## Carnitine palmitoyltransferase 2 (CPT2), Chlorocebus sabaeus

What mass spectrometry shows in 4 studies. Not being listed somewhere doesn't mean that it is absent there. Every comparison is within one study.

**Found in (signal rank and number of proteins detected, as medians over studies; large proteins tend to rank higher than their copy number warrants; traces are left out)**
  Vero E6 cells; #1100 of 5100 (2 studies, 1000 to 1200)
  Vero E6 cells (Chlorocebus sabaeus with Severe acute respiratory syndrome coronavirus 2); #1100 of 4400 (3 studies, 800 to 1200)
  COS-7 cells; #3300 of 7900 (1 study)